## Mus musculus Retreg2, Reticulophagy regulator 2

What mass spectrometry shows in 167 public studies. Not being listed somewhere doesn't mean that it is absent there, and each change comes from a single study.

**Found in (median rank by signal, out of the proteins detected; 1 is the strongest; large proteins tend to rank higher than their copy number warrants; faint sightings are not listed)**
round spermatids; #1800 of 6100 (2 studies, 1400 to 2200)
MII oocytes; #1800 of 5200 (2 studies, 960 to 2700)
late 2-cell embryo; #1900 of 5200 (2 studies, 1300 to 2500)
nucleus pulposus; #1800 of 4300 (1 study)
cytotoxic T cells; #2300 of 6800 (2 studies, 1500 to 3000)
late 1-cell embryo; #2000 of 5200 (2 studies, 1400 to 2600)
testis; #2200 of 5900 (5 studies, 1900 to 4900)
reticulocytes; #1600 of 2700 (1 study)
hypothalamus; #2600 of 6700 (4 studies, 2400 to 3300)
oocytes; #2000 of 3600 (2 studies, 1600 to 2300)
nucleus accumbens; #2400 of 5400 (1 study)
primary neurons; #3200 of 9200 (1 study)
cortex; #2800 of 6700 (1 study)
spinal cord stem cell cultures; #3100 of 7700 (1 study)
full-grown oocytes; #2100 of 3400 (1 study)
cortical neurons; #2900 of 6500 (4 studies, 2100 to 4300)
mast cells; #3000 of 6600 (1 study)
corpus callosum; #2700 of 5100 (2 studies, 2600 to 2800)
retina; #3200 of 7300 (3 studies, 2700 to 3500)
hippocampus; #3100 of 6000 (11 studies, middle half 2800 to 3700)
cerebral cortex; #3000 of 5600 (4 studies, 2300 to 4200)
brain endothelial cells; #3100 of 5800 (2 studies, 2800 to 3500)
B cells; #3600 of 7500 (1 study)
hippocampal neurons; #3600 of 7300 (2 studies, 3500 to 3700)
pancreatic epithelial cells; #3100 of 5400 (1 study)
macrophages; #3200 of 5500 (2 studies, 3000 to 3300)
hematopoietic progenitor cells; #3500 of 6600 (1 study)
hepatocytes; #3500 of 6600 (3 studies, 1900 to 5000)
thalamus; #4100 of 8800 (1 study)
Neuro-2a cells; #3700 of 7200 (2 studies, 3300 to 4200)
bone marrow-derived macrophages; #3500 of 6300 (5 studies, 3100 to 4500)
liver; #3400 of 6000 (27 studies, middle half 3000 to 4000)
CD8+ T cells; #3700 of 6500 (1 study)
hepatoma cells; #4300 of 8600 (1 study)
γδT17 cells; #3700 of 6100 (1 study)
prefrontal cortex; #3800 of 6200 (3 studies, 3300 to 3800)
BV-2 cells; #4300 of 8100 (1 study)
spinal cord macrophages; #4400 of 8400 (1 study)
brain; #3800 of 6400 (20 studies, middle half 3200 to 4300)
kidney tubules; #3700 of 6100 (2 studies, 3400 to 4100)
neural retina; #3800 of 6200 (2 studies, 3500 to 4100)
immortalized bone marrow-derived macrophages; #3400 of 4900 (1 study)
kidney; #4100 of 7000 (4 studies, 2400 to 6600)
epididymal white adipose tissue; #3800 of 5900 (2 studies, 3000 to 4500)
ileum; #3900 of 6100 (1 study)
cardiomyocytes; #3700 of 5500 (1 study)
colon epithelium (Mus musculus with Citrobacter rodentium); #4000 of 6300 (1 study)
MutuDC cells; #4100 of 6400 (1 study)
embryo head; #4300 of 7400 (1 study)
cultured microglia; #4300 of 7000 (1 study)
pancreatic cancer cells; #4300 of 7100 (1 study)
striatum; #4700 of 7800 (3 studies, 2800 to 4800)
fibroblasts; #4700 of 7900 (1 study)
Hepa 1-6 cells; #4700 of 7800 (1 study)
B16-F10 cells; #4600 of 7400 (1 study)
embryonic fibroblasts; #4900 of 8300 (4 studies, 3600 to 5300)
gonadal white adipocytes; #4700 of 7600 (1 study)
dorsal root ganglion; #5100 of 8800 (2 studies, 4900 to 5300)
glomeruli; #5400 of 9700 (1 study)
spermatogonia; #4700 of 7300 (1 study)
podocytes; #4900 of 7400 (1 study)
spleen; #5200 of 8200 (4 studies, 4800 to 5800)
thymus; #5100 of 8000 (1 study)
spermatocytes; #4800 of 7000 (1 study)
forebrain; #5200 of 7600 (1 study)
blood progenitor cells; #5400 of 8300 (1 study)
activated B cells; #5300 of 7800 (2 studies, 4900 to 5700)
IMG microglial cells; #5500 of 8300 (1 study)
kidney glomerulus; #5800 of 8800 (1 study)

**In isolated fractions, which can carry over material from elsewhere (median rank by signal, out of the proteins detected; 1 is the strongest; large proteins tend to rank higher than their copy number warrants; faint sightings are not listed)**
bone marrow, membranes; #1600 of 8900 (1 study)
retina, membranes; #1200 of 4200 (1 study)
small intestinal epithelial cells, membranes; #1700 of 6400 (1 study)

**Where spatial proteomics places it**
high-curvature endoplasmic reticulum; cortical neurons

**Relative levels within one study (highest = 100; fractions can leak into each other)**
fractions of 4T1 cells: 2800 g pellet 100, blebbisomes 55, motile vesicles 45, large extracellular vesicles 32, down to small extracellular vesicles 18

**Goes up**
primary B cells from mouse lymph nodes, activated in culture; LPS + IL-4 stimulation vs naive: 3.1-fold (n=3)
mouse embryonic fibroblasts and early iPSC colonies during reprogramming with Yamanaka factors; CYLD-deficient vs wild-type, day 4 of reprogramming: quantified only in KO day 4 (n=3)
mouse EPP2 pancreatic cancer cells with doxycycline-induced Cas9; Elp3 knockout vs control, both DMSO: 1.6-fold (n=5)
mouse EPP2 pancreatic cancer cells with doxycycline-induced Cas9; 50 nM rapamycin (40 h) vs DMSO in Ctu1 knockout cells: 1.5-fold (n=5)
mouse embryonic stem cell-derived gastruloids; 96 h vs 0 h: quantified only in 96 h (n=3)
mouse embryonic stem cell-derived gastruloids; 120 h vs 0 h: quantified only in 120 h (n=3)
mini-gut organoids grown from mouse Lgr5+ intestinal stem cells in Matrigel; differentiated enterocyte-like state (Wnt inhibition with IWP-2) vs crypt-like state (Wnt stimulation with CHIR99021): 2.8-fold (n=3)
mini-gut organoids grown in Matrigel from mouse Lgr5+ intestinal stem cells; differentiated (Wnt inhibition, IWP-2) vs crypt-like (Wnt stimulation, CHIR99021): 3.1-fold (n=3)
liver of male C57BL/6 mice; NPLC0393 vs no NPLC0393, both with CCl4: 1.5-fold (n=3)
cytoplasmic fraction of livers from 3-month-old C57BL/6 mice; hepatocyte-specific Atg7 knockout vs control: 1.6-fold
cytoplasmic fraction of livers from 3-month-old C57BL/6 mice; hepatocyte Atg7 knockout with p62 S351A vs control: 1.7-fold
cytoplasmic fraction of livers from 3-month-old C57BL/6 mice; hepatocyte Atg7 knockout with p62 T352A vs control: 2.1-fold
distant normal liver tissue of mice with hepatocellular carcinoma; HCC recurrence vs no recurrence: 2.2-fold (n=7)
cultured primary mouse mast cells; IgE and IL-4 vs untreated: 1.6-fold (n=4)
pancreatic islets of female mice; beta-cell Vps41 knockout vs floxed control: 3.2-fold (n=3)
sorted male germ cells from mouse testis; zygotene vs leptotene spermatocytes: 1.8-fold (n=3)
sorted male germ cells from mouse testis; early pachytene vs zygotene spermatocytes: 1.7-fold (n=3)
sorted male germ cells from mouse testis; early diplotene vs late pachytene spermatocytes: 1.6-fold (n=3)

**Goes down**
splenic CD23+ B cells from mice, purified and stimulated in vitro; TLR9 ligand added vs none, in wild-type B cells stimulated with anti-IgM and anti-CD40: 1.4-fold (n=4)
splenic CD23+ B cells from mice, purified and stimulated in vitro; TLR9 ligand added vs none, in Rock1 knockout B cells stimulated with anti-IgM and anti-CD40: 1.5-fold (n=4)
late 1-cell embryos of B6D2F1 mice vs metaphase II oocytes of B6D2F1 mice; late 1-cell embryos vs MII oocytes: 1.7-fold (n=2)
leukemia stem cell-enriched GFP+Kit+ bone marrow cells from mice transplanted with LSK cells transduced with an oncogene; AML1-ETO-driven vs MLL-AF9-driven leukemia: 1.8-fold (n=4)
liver of male C57BL/6 mice; CCl4 vs olive oil control: 1.4-fold (n=3)
RAW264.7-Dox-Cas9 mouse macrophage cells with Cas9 induced by doxycycline; LPS vs untreated, in ROSA control knockout cells: 1.8-fold (n=3)

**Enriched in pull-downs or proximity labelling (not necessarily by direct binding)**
streptavidin pull-downs from somatosensory cortex of Sim1-Cre mice (layer 5 PT neurons); PSD-targeted TurboID vs no TurboID: quantified only in Sim1 PSD (n=2)

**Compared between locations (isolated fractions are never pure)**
extracellular vesicles from mouse 4T1 breast cancer cells; MoVes vs small EVs: 2.9-fold higher (n=3)
Mus musculus synaptic membranes; cerebellum vs hippocampus, males: 2-fold higher (n=4)
Mus musculus; dorsal spinal cord vs dorsal root ganglia: 1.5-fold higher (n=6)

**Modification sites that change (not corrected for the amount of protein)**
T274 phosphorylation (Q6NS82): mouse 3T3-L1 adipocytes differentiated in culture; LY2090314 (100 nM, 20 min) vs DMSO: 3.9-fold lower (n=4)
T301 phosphorylation (Q6NS82): mouse 3T3-L1 adipocytes differentiated in culture; insulin (100 nM, 10 min) vs no insulin, in antimycin A-treated cells: 2.9-fold lower (n=4)